# ARID3B AT-rich interactive domain-containing protein 3B in Homo sapiens

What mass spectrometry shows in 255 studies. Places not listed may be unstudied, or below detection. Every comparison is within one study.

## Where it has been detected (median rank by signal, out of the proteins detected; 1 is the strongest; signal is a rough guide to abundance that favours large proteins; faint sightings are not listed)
  transplanted colon organoids	rank 700 of 6700 (1 study)
  induced pluripotent stem cells	rank 820 of 7300 (18 studies, middle half 680 to 1200)
  embryonic stem cells	rank 810 of 7100 (6 studies, 380 to 1300)
  pluripotent stem cells	rank 850 of 5600 (1 study)
  iPSC-derived cardiomyocyte differentiation culture	rank 810 of 4400 (1 study)
  embryoid bodies	rank 1100 of 7200 (1 study)
  pancreatic cancer cells	rank 850 of 4000 (1 study)
  colon goblet cells	rank 1100 of 6800 (1 study)
  NT2-D1 cells	rank 980 of 4800 (1 study)
  iPSC-derived cardiac cells	rank 1300 of 6800 (1 study)
  NT2 cells	rank 1200 of 6100 (2 studies, 620 to 1800)
  ChiPS4 cells	rank 960 of 3900 (1 study)
  iPSC-derived neurons	rank 1300 of 6800 (6 studies, 280 to 2900)
  hESC-derived organoids	rank 1400 of 7200 (1 study)
  iPSC-derived cardiomyocytes	rank 1400 of 6700 (2 studies, 1000 to 1700)
  trophectoderm-like cells	rank 1600 of 8600 (1 study)
  iPS cells	rank 1100 of 3800 (4 studies, 780 to 1700)
  stem cell-derived cerebral organoids	rank 1300 of 5600 (1 study)
  H9 embryonic stem cells	rank 1300 of 4600 (1 study)
  induced neurons	rank 1600 of 6700 (4 studies, 880 to 2600)
  KBM-7 cells	rank 1800 of 7500 (1 study)
  iPSC-derived midbrain progenitor cells	rank 1800 of 6700 (1 study)
  LP-1 cells	rank 2000 of 8100 (1 study)
  Flp-In T-REx 293 cells	rank 2100 of 8300 (1 study)
  2-cell embryo	rank 1800 of 6100 (1 study)
  colon organoids	rank 2100 of 7500 (1 study)
  HAP1 cells	rank 2100 of 7100 (10 studies, middle half 1800 to 2300)
  HMy2.C1R cells	rank 2200 of 7700 (1 study)
  OPM-2 cells	rank 2300 of 8100 (1 study)
  A2780 cells	rank 2300 of 7300 (3 studies, 1500 to 2800)
  naive pluripotent stem cells	rank 1700 of 4300 (1 study)
  neural stem cells	rank 2500 of 8400 (2 studies, 2000 to 3100)
  germinal vesicle oocytes	rank 2200 of 6000 (1 study)
  CD8+ CAR-T cells	rank 2200 of 6400 (1 study)
  induced hepatocytes	rank 2200 of 5900 (1 study)
  foreskin fibroblasts	rank 2700 of 9000 (1 study)
  brainstem organoids	rank 1600 of 3000 (1 study)
  ALL-SIL cells	rank 1700 of 3300 (1 study)
  iPSC-derived dopaminergic neurons	rank 2800 of 8800 (1 study)
  1411H cells	rank 1400 of 2100 (1 study)
  2102Ep cells	rank 1800 of 3200 (1 study)
  MM.1S cells	rank 2300 of 5400 (7 studies, 1500 to 3300)
  T2 cells	rank 2200 of 4700 (1 study)
  JJN-3 cells	rank 2900 of 8400 (1 study)
  293T cells	rank 2800 of 7600 (1 study)
  293T cells (Homo sapiens with Severe acute respiratory syndrome coronavirus 2)	rank 2900 of 7600 (1 study)
  HEK293A cells	rank 2200 of 4400 (1 study)
  stem cell-derived islets	rank 2300 of 4700 (1 study)
  HL-60 cells	rank 2400 of 5300 (3 studies, 2000 to 2900)
  Huh7 cells	rank 3000 of 7900 (6 studies, 2500 to 3600)
  Huh7 cells (Homo sapiens with MERS coronavirus)	rank 2800 of 6900 (1 study)
  iPSC-derived microglia	rank 3000 of 6500 (1 study)
  VL-17A cells	rank 2900 of 6100 (1 study)
  lymphoma cell lines	rank 3500 of 9100 (1 study)
  KM12SM cells	rank 3000 of 6700 (1 study)
  cerebral organoids	rank 2900 of 6100 (4 studies, 1600 to 4300)
  HEK293 cells	rank 3200 of 7200 (18 studies, middle half 2700 to 3900)
  Huh7 cells (Homo sapiens with Severe acute respiratory syndrome coronavirus 2)	rank 2900 of 5900 (2 studies, 2200 to 3600)
  trophoblast stem cells	rank 2700 of 5200 (2 studies, 2700 to 2800)
  K562 cells	rank 3100 of 6900 (13 studies, middle half 2100 to 3900)
  BeWo b30 cells	rank 2400 of 4000 (1 study)
  Caco-2 cells (Homo sapiens with Severe acute respiratory syndrome coronavirus 2)	rank 3300 of 7400 (1 study)
  NCI-H929 cells	rank 3600 of 8500 (1 study)
  HEK293T cells	rank 3100 of 6200 (27 studies, middle half 2600 to 3400)
  THP-1 cells	rank 3100 of 6000 (3 studies, 1600 to 3800)
  iPSC-derived endothelial cells	rank 3300 of 6700 (1 study)
  Caco-2 cells	rank 3100 of 5800 (2 studies, 2900 to 3400)
  KM12C cells	rank 3400 of 6800 (1 study)
  CD4+ T cells	rank 3700 of 7700 (2 studies, 3100 to 4300)
  bone marrow plasma cells	rank 3300 of 5900 (1 study)
  Flp-In 293 cells	rank 3800 of 7700 (1 study)
  MEG-01 cells	rank 3700 of 7300 (2 studies, 3600 to 3700)
  HBEC3-KT cells	rank 2900 of 4600 (1 study)
  HEK293 Flp-In cells	rank 4000 of 8400 (1 study)
  D283 Med cells	rank 4300 of 9600 (1 study)
  AMO-1 cells	rank 3200 of 5300 (1 study)
  T cells	rank 3200 of 5100 (1 study)
  SW620 cells	rank 3700 of 6800 (1 study)
  RC-K8 cells	rank 4000 of 7800 (1 study)
  HEK293T cells (Homo sapiens with Severe acute respiratory syndrome coronavirus 2)	rank 3300 of 5200 (1 study)
  U937 cells	rank 3900 of 7300 (1 study)
  HEL92.1.7 cells	rank 3500 of 5800 (1 study)
  lentoid bodies	rank 4300 of 8700 (1 study)
  LUHMES cells	rank 3200 of 4700 (2 studies, 2500 to 3900)
  H460 cells	rank 3800 of 6500 (1 study)
  SD-1 cells	rank 3700 of 5700 (1 study)
  neural progenitor cells	rank 4200 of 7500 (2 studies, 3400 to 5100)
  Calu-3 cells	rank 4200 of 7400 (1 study)
  Calu-3 cells (Homo sapiens with Severe acute respiratory syndrome coronavirus 2)	rank 4200 of 7400 (1 study)
  SW480 cells	rank 4100 of 6900 (3 studies, 3200 to 5600)
  KM12 cells	rank 4100 of 6700 (1 study)
  SET-2 cells	rank 3900 of 5900 (1 study)
  MV4-11 cells	rank 4300 of 7400 (3 studies, 2000 to 5000)
  BE(2)-C cells	rank 4300 of 7400 (1 study)
  cancer cell lines	rank 4300 of 7300 (1 study)
  iPSC-derived macrophages	rank 4400 of 7200 (2 studies, 3300 to 5400)
  SH-SY5Y cells	rank 4600 of 7900 (4 studies, 3400 to 5700)
  SK-N-BE(2) cells	rank 4600 of 7600 (1 study)
  HepG2 cells	rank 4700 of 7800 (10 studies, middle half 4200 to 5100)
  Huh7 cells (Homo sapiens with SARS coronavirus)	rank 4300 of 6500 (1 study)
  PANC-1 cells	rank 4900 of 8400 (1 study)
  QBI-293 cells	rank 4500 of 7000 (1 study)
  NCI-H1568 cells	rank 4500 of 7200 (1 study)
  iPSC-derived neuronal cells	rank 4700 of 7600 (1 study)
  pancreas	rank 4400 of 6400 (1 study)
  COR-L24 cells	rank 5100 of 8500 (1 study)
  KYSE-270 cells	rank 5100 of 8300 (1 study)
  T-REx-293 cells	rank 5500 of 8900 (1 study)
  MDA-MB-468 cells	rank 6100 of 11000 (1 study)
  Jurkat cells	rank 5200 of 7700 (3 studies, 4900 to 5400)
  SEM cells	rank 5500 of 8100 (1 study)
  U2OS cells	rank 5400 of 8000 (1 study)
  NALM-6 cells	rank 5600 of 8100 (1 study)
  ovarian tumor	rank 6200 of 8900 (1 study)
  HCT116 cells	rank 7000 of 11000 (1 study)
  1321N1 cells	rank 7200 of 11000 (1 study)
  LS180 cells	rank 7300 of 11000 (1 study)
  Merkel cell carcinoma xenograft tumor (Homo sapiens with Mus musculus)	rank 7300 of 11000 (1 study)

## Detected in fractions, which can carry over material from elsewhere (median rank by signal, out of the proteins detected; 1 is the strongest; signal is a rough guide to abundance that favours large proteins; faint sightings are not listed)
  HEK293F cells, nucleus	rank 710 of 5100 (1 study)
  NCCIT cells, membranes	rank 890 of 3400 (1 study)
  HEK293 cells, chromatin	rank 1000 of 4500 (1 study)

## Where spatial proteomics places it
  nucleus	NCI-H1975 cells, NCI-H2009 cells, HEK293 cells, iNeurons
  nucleosol	MCF7 cells, NCI-H322 cells

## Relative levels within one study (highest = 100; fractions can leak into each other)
  autonomic ganglia cancer cell lines 100, haematopoietic and lymphoid cancer cell lines 72, soft tissue cancer cell lines 47, liver cancer cell lines 45, down to thyroid cancer cells 13
  CAL-51 cells 100, SUM149PT cells 37, HCC1143 cells 34, BT-20 cells 29, down to MDA-MB-157 cells 19
  induced pluripotent stem cells 100, embryoid bodies 72, foreskin fibroblasts 9
  induced pluripotent stem cells 100, HT-29 cells 13, RKO cells 10
  embryonic stem cells 100, embryoid bodies 75, foreskin fibroblasts 38
  embryonic stem cells 100, embryoid bodies 88, foreskin fibroblasts 35
  ALL-SIL cells 100, COG-LL-332h cells 74, MOLT-13 cells 65, PEER cells 61, down to MHH-CALL-3 cells 8
  HEK293T cells 100, Jurkat cells 16, CAL-33 cells 15, SK-N-AS cells 7
  HEK293T cells 100, U2OS cells 9, RPE1 cells 8, HCT116 cells 8
  HuH-6 cells 100, Huh7 cells 74, Hep3B cells 35, PLC/PRF/5 cells 26, down to HLE cells 3
  Huh-6 cells 100, Huh7 cells 74, Hep3B cells 35, PLC/PRF/5 cells 26, down to HLE cells 3
  fractions of neural stem cells: nucleus 100, whole 27, cytosol 6
  K562 cells 100, MOLM-16 cells 21, NOMO-1 cells 13

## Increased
  primary B cells isolated from human peripheral blood and cultured | EBV infection (4 days) vs uninfected | 1.7× (n=3)
  primary B cells isolated from human peripheral blood and cultured | EBV infection (7 days) vs uninfected | 1.9× (n=3)
  primary B cells isolated from human peripheral blood and cultured | EBV infection (14 days) vs uninfected | 2.5× (n=3)
  primary B cells isolated from human peripheral blood and cultured | EBV infection (28 days) vs uninfected | 3× (n=3)
  human Calu-3 lung adenocarcinoma cells | alpha variant SARS-CoV-2 (7 days) vs not infected | 1.5× (n=3)
  human HAP1 cells | IFNα2a vs untreated, in USP18 knockout | quantified only in KO + IFN (n=3)
  human HAP1 cells | NAA30 knockout vs wild type | 3.5× (n=4)
  human HAP1 cells | NAA35 knockout vs wild type | 3.7× (n=4)
  human HCT116 colorectal cancer cells | BRG1 knockout after 8 months vs early time point | 1.6× (n=2)
  human HEK293 Flp-In T-REx cells with tetracycline-induced KRAS-APEX2 fusion | KRAS G12D vs wild-type KRAS expression | 1.9× (n=3)
  human HEK293 Flp-In T-REx cells with tetracycline-induced KRAS-APEX2 fusion | KRAS G13D vs wild-type KRAS expression | 1.7× (n=3)
  human HEK293 cells | SDHA knockout vs control | 2.1× (n=3)
  human Huh7 hepatoma cells | MERS-CoV infection (24 h) vs mock | 1.3× (n=3)
  human induced pluripotent stem cells 201B7 vs human dermal fibroblasts HDF1388 in culture | iPSC 201B7 vs parental dermal fibroblasts | quantified only in iPSC (n=3)
  human JMSU1 bladder cancer cells | erdafitinib-resistant vs parental | 2.3× (n=3)
  human K562 cells | 10-fold excess cysteine vs complete medium (24 h) | 1.8× (n=4)
  human LUHMES cells differentiated towards neurons in culture | day 15 of differentiation vs day 0, wild type | 2.8× (n=3)
  IL-2 expanded human MAIT cells isolated from blood and cultured | stimulation (anti-CD3/CD28, IL-12, IL-18, 18 h) vs IL-2 only | 2.1× (n=4)
  human MO3.13 oligodendroglial cell line | PMA (96 h) vs untreated | 1.7× (n=3)
  human PaTu-8902 pancreatic cancer cells | 500 nM brequinar (7 days) vs DMSO | 3.1× (n=3)
  human PaTu-8902 pancreatic cancer cells | 5 uM brequinar (7 days) vs DMSO | 3.9× (n=3)
  human SH-SY5Y neuroblastoma cells | heterozygous USP7 knockout vs wild type, differentiated | 2× (n=3)
  human SW1222 colorectal cancer cells | acidic pH 6.4 vs pH 7.4, both in hypoxia | 1.8× (n=3)
  human WERI-RB1 retinoblastoma cells | etoposide-resistant WERI-ETOR vs parental WERI-RB1 | 2.2× (n=5)

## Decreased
  human A431 epidermoid carcinoma cells | gefitinib (48 h) vs untreated, both with control siRNA | 1.6× (n=3)
  human A549-ACE2 cells | SARS-CoV-2 infection (24 h) vs mock | 1.6× (n=4)
  10-week cortical organoids differentiated from human induced pluripotent stem cells vs human induced pluripotent stem cells (UCLiOO017-A-1 line) | cortical organoids (IDMA medium) vs undifferentiated iPSCs | quantified only in iPSC (n=3)
  cultured human cells | covalent PIN1 inhibitor CL71 vs DMSO | 1.3× (n=2)
  human neural stem cells differentiated in culture for 14 days vs human neural stem cells in culture | 14 days of differentiation (PBS) vs undifferentiated | 2.2× (n=3)
  embryoid bodies differentiated from human hi12 iPSCs vs human hi12 induced pluripotent stem cells | embryoid bodies vs iPSCs | 1.4× (n=3)
  embryoid bodies differentiated from human H9 embryonic stem cells vs human H9 embryonic stem cells | embryoid body differentiation vs undifferentiated stem cells | 1.3× (n=3)
  human HEK293T cells | cysteine-free medium vs complete medium (24 h) | 1.6× (n=4)
  human induced pluripotent stem cells undergoing hepatogenic differentiation | day 12 of HC3X differentiation vs day 0 undifferentiated | 4.3× (n=4)
  induced hepatocytes differentiated from human iPSCs in culture vs human induced pluripotent stem cells | induced hepatocytes vs iPSCs, both control | 3.6× (n=5)
  human hiPSC-derived Ngn2-induced neurons vs human hiPSCs | Ngn2-induced neurons (18 days) vs hiPSCs | 3.8× (n=2)
  H9 human embryonic stem cells differentiating into induced neurons by NGN2 induction | day 4 vs day 0 of neuronal differentiation | 1.5× (n=2)
  H9 human embryonic stem cells differentiating into induced neurons by NGN2 induction | day 6 vs day 0 of neuronal differentiation | 1.9× (n=2)
  H9 human embryonic stem cells differentiating into induced neurons by NGN2 induction | day 8 vs day 0 of neuronal differentiation | 2.1× (n=2)
  H9 human embryonic stem cells differentiating into induced neurons by NGN2 induction | day 10 vs day 0 of neuronal differentiation | 2× (n=2)
  H9 human embryonic stem cells differentiating into induced neurons by NGN2 induction | day 12 vs day 0 of neuronal differentiation | 1.8× (n=2)
  human iPSC-derived NGN2-induced glial-free excitatory neurons (igNeurons) differentiated from iPSCs | 9 days of differentiation vs undifferentiated iPSCs | 1.8× (n=3)
  human iPSC-derived NGN2-induced glial-free excitatory neurons (igNeurons) differentiated from iPSCs | day 40 neurons vs undifferentiated iPSCs | 6× (n=3)
  human iPSC-derived cells carrying doxycycline-inducible NGN2, cultured feeder-free | day 7 of neuronal induction vs undifferentiated iPSCs | 1.6× (n=3)
  human iPSC-derived cells carrying doxycycline-inducible NGN2, cultured feeder-free | day 14 of neuronal induction vs undifferentiated iPSCs | 3.6× (n=3)
  human iPSC-derived cardiomyocytes | day 60 vs day 5 of maturation, wild type | quantified only in WT day 5 (n=3)
  human iPSC-derived cardiomyocytes | day 60 vs day 5 of maturation, cTnC D65A mutant | quantified only in D65A day 5 (n=3)
  human induced pluripotent stem cells differentiated into keratinocytes in culture | day 17 of differentiation vs day 0 | 2.3× (n=5)
  human induced pluripotent stem cells differentiated into keratinocytes in culture | passage 0 vs day 17 of differentiation | 1.6× (n=5)
  human KOLF2.1J iPSCs differentiated into neurons in culture | day 3 of neuronal differentiation vs undifferentiated iPSCs | 1.5× (n=5)
  human KOLF2.1J iPSCs differentiated into neurons in culture | day 10 of neuronal differentiation vs undifferentiated iPSCs | 1.8× (n=5)
  human KOLF2.1J iPSCs differentiated into neurons in culture | day 14 of neuronal differentiation vs undifferentiated iPSCs | 2.2× (n=5)
  human KOLF2.1J iPSCs differentiated into neurons in culture | day 21 of neuronal differentiation vs undifferentiated iPSCs | 2.7× (n=5)
  human KOLF2.1J iPSCs differentiated into neurons in culture | day 28 of neuronal differentiation vs undifferentiated iPSCs | 4.1× (n=5)
  human Ff-I01 iPSCs differentiated into hepatocyte-like cells in 2D culture | day 11 of differentiation vs day 0 iPSCs | 1.4× (n=3)
  human Ff-I01 iPSCs differentiated into hepatocyte-like cells in 2D culture | day 13 of differentiation vs day 0 iPSCs | 2.2× (n=3)
  human Ff-I01 iPSCs differentiated into hepatocyte-like cells in 2D culture | day 17 of differentiation vs day 0 iPSCs | 4.2× (n=2)
  human Ff-I01 iPSCs differentiated into hepatocyte-like cells in 2D culture | day 21 of differentiation vs day 0 iPSCs | 3.2× (n=3)
  NP-40-soluble proteins of human K562 cells | heat shock (0 h recovery) vs mock shock | 1.9× (n=3)
  NP-40-soluble proteins of human K562 cells | heat shock (1 h recovery) vs mock shock | 1.7× (n=3)
  NP-40-soluble proteins of human K562 cells | heat shock (2 h recovery) vs mock shock | 1.5× (n=3)
  3D neural stem cell spheroids derived from human SBAD2 iPSCs by neural induction vs human SBAD2 induced pluripotent stem cells | day 21 neural stem cells vs day 0 iPSCs | 3.1× (n=5)
  human OMM2.5 uveal melanoma cells expressing Cas9 with a doxycycline-inducible CDS2 sgRNA | doxycycline-induced CDS2 knockout vs DMSO vehicle | 1.5× (n=3)
  human PANC-1 pancreatic cancer cells | PRLX-93936 (500 nM, 10 h) vs DMSO | 1.8× (n=3)
  pancreatic cells differentiated in vitro from human embryonic stem cell line HUES8 | day 59 duct-like organoids vs day 13 pancreatic progenitors | 2.1× (n=3)

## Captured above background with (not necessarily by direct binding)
  streptavidin pull-downs of biotinylated proteins from human AD-293 cells transiently expressing BirA* fusions, grown with biotin | BirA*-TLK2 pull-down vs BirA* alone | 3.2× (n=9)
  BirA fusion streptavidin pull-downs from human CTV-1 cells | PU.1-BirA vs NLS-BirA | 3.2× (n=3)
  BirA fusion streptavidin pull-downs from human CTV-1 cells | PU.1 ΔQ-BirA vs NLS-BirA | 2.1× (n=3)
  BioID streptavidin pull-downs of BirA*-GR from human Flp-In T-REx 293 cells vs streptavidin pull-downs of BirA* control from human Flp-In T-REx 293 cells | BirA*-GR pull-down vs BirA* alone, both with dexamethasone | 8.1× (n=2)
  streptavidin BioID pull-downs from human HEK293 T-REx Flp-In cells | BirA*-CAPAM pull-down vs BirA* alone | 2.9× (n=3)
  BioID proximity-labeling pull-downs from human Flp-In T-REx 293 cells | BirA-ADAR1 p110 EAA mutant vs BirA-GFP, untreated | quantified only in p110 EAA untreated (n=3)
  BioID proximity-labeling pull-downs from human Flp-In T-REx 293 cells | BirA-ADAR1 p110 EAA mutant vs BirA-GFP, both interferon alpha 2a treated | quantified only in p110 EAA IFN (n=3)
  BioID proximity-labeling pull-downs from human Flp-In T-REx 293 cells | BirA-ADAR1 p110 EAA mutant vs BirA-GFP, both poly(I:C) treated | 2.1× (n=3)
  streptavidin pull-downs of biotinylated proteins from human HAP1 cells | TurboID-PARP7 pull-down vs parental cells without TurboID | quantified only in TurboID-PARP7 (n=3)
  anti-HA pull-downs from formaldehyde-crosslinked human HAP1 cells | SRBD1-HA pull-down vs parental cells without HA tag | quantified only in SRBD1-HA bait (n=4)
  streptavidin pull-downs of biotinylated proteins from human HEK293 cells expressing BioID2 fusions | nsp1-BioID2 pull-down vs BioID2-HA control pull-down | 5.5× (n=2)
  streptavidin pull-downs from human HEK293 cells | EHMT2-BirA*Flag pull-down vs BirA*Flag alone | 9.1× (n=3)
  streptavidin pull-downs from human HEK293 cells | BirA*Flag-tLT330 pull-down vs BirA*Flag alone | 4.4× (n=3)
  streptavidin pull-downs from human HEK293 cells | tLT330-BirA*Flag pull-down vs BirA*Flag alone | 3.9× (n=3)
  GFP-Trap pull-downs from human HEK293 cells overexpressing EGFP-tagged constructs | EGFP-MAST1 truncation mast27 pull-down vs EGFP alone | 19× (n=3)
  GFP-Trap pull-downs from human HEK293 cells overexpressing EGFP-tagged constructs | EGFP-MAST1 truncation mast116 pull-down vs EGFP alone | 32× (n=3)
  GFP-Trap pull-downs from human HEK293 cells overexpressing EGFP-tagged constructs | EGFP-MAST1 truncation mast168 pull-down vs EGFP alone | 30× (n=3)
  GlcNAz click-chemistry pull-downs from human HEK293T cells | GlcNAz labeling vs no GlcNAz | 8.3× (n=3)
  anti-FLAG pull-downs from human HEK293T cells | FLAG-SCRIB pull-down vs control pull-down | 10× (n=9)
  streptavidin pull-downs of biotinylated proteins from human HEK293T cells | N-terminal BirA-PAX3-FOXO1 proximity labelling vs BirA alone | 6.3× (n=4)
  streptavidin pull-downs of biotinylated proteins from human HEK293T cells | C-terminal BirA-PAX3-FOXO1 proximity labelling vs BirA alone | 8× (n=4)
  streptavidin pull-downs from human HEK293T (Flp-In T-REx 293) cells with tetracycline-induced expression of the biotin ligase BirA*, grown with biotin | PSMA4-BirA* pull-down vs BirA* alone | 2.6× (n=4)
  streptavidin pull-downs from human 293T cells expressing TurboID | TurboID-FOXI1 pull-down vs TurboID alone | 4.7× (n=3)
  streptavidin pull-downs from human 293T cells expressing TurboID | TurboID-FOXN4 pull-down vs TurboID alone | 6.1× (n=3)
  streptavidin pull-downs of biotinylated proteins from human HEK293T cells expressing miniTurbo fusions | MAFG miniTurbo pull-down (DMSO) vs NLS-miniTurbo control | 72× (n=2)
  anti-FLAG pull-downs from nuclear extract of human induced pluripotent stem cells | MBD3-3xFLAG pull-down vs untagged control pull-down | quantified only in MBD3-FLAG (n=3)
  neutravidin pull-downs of biotinylated proteins from human NB4 cells expressing BirA ligase | C/EBPα p42-BirA vs BirA alone | 31× (n=8)
  neutravidin pull-downs of biotinylated proteins from human NB4 cells expressing BirA ligase | C/EBPα p30-BirA vs BirA alone | 8.8× (n=4)
  immunoprecipitates from human TEX cells | anti-CDK8 pull-down vs control IgG | quantified only in CDK8 DMSO (n=3)

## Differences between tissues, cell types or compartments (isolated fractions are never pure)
  Homo sapiens | embryonal carcinoma cells vs foreskin fibroblasts | quantified only in EC cells (n=3)
  Homo sapiens CD4+ T cells | nucleus vs cytosol, resting cells | 3.9× higher (n=3)
  Homo sapiens | embryonic stem cells vs foreskin fibroblasts | quantified only in hESCs (n=3)
  Homo sapiens | fibroblasts vs iPSCs | 11× lower (n=3)
  Homo sapiens | foreskin fibroblasts vs H9 embryonic stem cells | 2.6× lower (n=3)
  Homo sapiens | foreskin fibroblasts vs HS980 embryonic stem cells | 2.9× lower (n=3)
  Homo sapiens HEK293F cells | nuclear fraction vs cytoplasmic fraction | 9.5× higher (n=4)
  Homo sapiens | HT-29 cells vs iPSCs | 7.6× lower (n=3)
  Homo sapiens | HUVECs vs iPSCs | quantified only in iPSC (n=3)
  Homo sapiens | hiPS cells vs HEK293 cells, both carrying inducible KRAB-dCas9 | 9.2× higher (n=3)
  Homo sapiens iPSC-derived cortical neurons | neurites vs somata, wild-type ZNF804A | 2.2× lower (n=5)
  human neural stem cells | nucleus vs whole cell input | 3.6× higher (n=4)
  human neural stem cells | nucleus vs cytosol | 15× higher (n=4)
  Homo sapiens | RKO cells vs iPSCs | 10× lower (n=3)

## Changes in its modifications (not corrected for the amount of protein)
  K113 acetylation (Q8IVW6): human HAP1 cells | MS-275 (3 µM, 24 h) vs untreated | 1.4× lower (n=3)
  K113 acetylation (Q8IVW6): human HAP1 cells | HDAC3 knockout with catalytically inactive HDAC3 vs wild type | 2.7× higher (n=3)
  K120 acetylation (Q8IVW6): human HAP1 cells | MS-275 (3 µM, 6 h) vs untreated | 1.5× higher (n=3)
  K120 acetylation (Q8IVW6): human HAP1 cells | MS-275 (3 µM, 24 h) vs untreated | 3.1× higher (n=3)
  K120 acetylation (Q8IVW6): human HAP1 cells | HDAC3 knockout with catalytically inactive HDAC3 vs wild type | 3× higher (n=3)
  K126 acetylation (Q8IVW6): human HAP1 cells | MS-275 (3 µM, 24 h) vs untreated | 1.9× higher (n=3)
  K126 acetylation (Q8IVW6): human HAP1 cells | HDAC3 knockout with catalytically inactive HDAC3 vs wild type | 2.7× higher (n=3)
  K268 acetylation (Q8IVW6): human HAP1 cells | HDAC3 knockout with catalytically inactive HDAC3 vs wild type | 2.2× higher (n=3)
  K306 acetylation (Q8IVW6): human HAP1 cells | HDAC3 knockout with catalytically inactive HDAC3 vs wild type | 2.4× higher (n=3)
  K436 acetylation (Q8IVW6): human HAP1 cells | HDAC3 knockout with catalytically inactive HDAC3 vs wild type | 2.4× higher (n=3)
  K45 acetylation (Q8IVW6): human HAP1 cells | HDAC3 knockout with catalytically inactive HDAC3 vs wild type | 2.2× higher (n=3)
  S381 phosphorylation (Q8IVW6): human pluripotent stem cells differentiating into cerebral organoids | 8 days vs 0 min of differentiation | 1.4× lower (n=4)
  S442 phosphorylation (Q8IVW6): human SU-DHL-4 cells | additional 10% serum (10 min) vs untreated | 3.5× higher (n=4)
  S560 phosphorylation (Q8IVW6): washed blood platelets from healthy adult volunteers | CRP-XL (10 µg/ml, 5 min) vs resting | 1.4× lower (n=5)
  Y338 phosphorylation (Q8IVW6): human BT-474 cells | 10% serum (10 min) vs untreated | 6.5× higher (n=4)
  Y338 phosphorylation (Q8IVW6): human MIA PaCa-2 cells | 10% serum (10 min) vs untreated | 18× higher (n=4)
  Y42 phosphotyrosine (Q8IVW6): human TMD8 lymphoma cells expressing BTK | pirtobrutinib vs DMSO in wild-type BTK cells | 2.1× lower (n=2)
  Y42 phosphotyrosine (Q8IVW6): human TMD8 lymphoma cells expressing BTK | pirtobrutinib vs DMSO in BTK L528W cells | 2.5× lower (n=3)